## RH29 (Putative DEAD-box ATP-dependent RNA helicase 29), Arabidopsis thaliana

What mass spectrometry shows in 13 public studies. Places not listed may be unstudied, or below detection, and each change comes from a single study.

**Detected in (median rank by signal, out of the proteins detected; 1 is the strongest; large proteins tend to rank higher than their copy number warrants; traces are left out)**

- mature pollen: #2300 of 3700 (1 study)
- root: #4200 of 7600 (3 studies, 2000 to 5200)
- seedling: #3900 of 6100 (1 study)
- whole plant: #5500 of 8500 (2 studies, 3900 to 7100)

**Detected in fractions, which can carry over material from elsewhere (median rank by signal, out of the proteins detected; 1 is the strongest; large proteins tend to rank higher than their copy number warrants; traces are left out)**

- leaf, cell wall: #520 of 2300 (1 study)

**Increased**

- phosphate vs phosphate-starved [Arabidopsis thaliana suspension cell cultures]: 3.2× (n=4)
- phosphate vs phosphite [Arabidopsis thaliana suspension cell cultures]: 2.2× (n=4)
- nitrogen starvation vs control with nitrogen, in atg5 knockout [Arabidopsis thaliana plants]: 2× (n=4)
- nitrogen starvation vs control with nitrogen, in atg8 nine-gene mutant [Arabidopsis thaliana plants]: 1.6× (n=4)

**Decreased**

- bpg2-2 mutant vs wild type [3-day-old Arabidopsis thaliana seedlings]: 4.1× (n=3)

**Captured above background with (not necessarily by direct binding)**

- ACINUS-TurboID vs TurboID-YFP control [streptavidin pull-downs from 10-day-old Arabidopsis thaliana seedlings]: 3.3× (n=3)
- SR45-TurboID vs TurboID-YFP control [streptavidin pull-downs from 10-day-old Arabidopsis thaliana seedlings]: 4.5× (n=3)
- RSB-TurboID pull-down vs YFP-TurboID control [streptavidin pull-downs from biotin-treated Arabidopsis thaliana seedlings expressing TurboID fusions]: 3.9× (n=3)
- TurboID-ROP6 pull-down vs TurboID-YFP alone, both IAA-treated [streptavidin pull-downs from 7-day-old Arabidopsis thaliana seedlings expressing TurboID-Venus-ROP6 vs streptavidin pull-downs from 7-day-old Arabidopsis thaliana seedlings expressing TurboID-YFP]: 3× (n=3)